# TG 16:1_16:1_20:5

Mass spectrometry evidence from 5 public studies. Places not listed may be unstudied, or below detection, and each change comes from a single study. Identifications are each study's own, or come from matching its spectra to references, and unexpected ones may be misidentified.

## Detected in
  Angus cells (Canis lupus familiaris)  1 study
  Bliley cells (Canis lupus familiaris)  1 study
  CMT12 cells (Canis lupus familiaris)  1 study
  CMT27 cells (Canis lupus familiaris)  1 study
  Kinsey cells (Canis lupus familiaris)  1 study
  OS24 cells (Canis lupus familiaris)  1 study
  OSA8 cells (Canis lupus familiaris)  1 study
  Tyler1 cells (Canis lupus familiaris)  1 study
  bone (Homo sapiens)  1 study
  adipocyte spheroids (Homo sapiens)  1 study
  ear skin (Mus musculus)  1 study

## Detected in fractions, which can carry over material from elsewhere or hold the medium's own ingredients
  skeletal muscle, mitochondria (Mus musculus)  1 study

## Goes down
  Spade vs wild type at 10 weeks [ear skin of mice at 10 weeks of age]: 4x (n=3)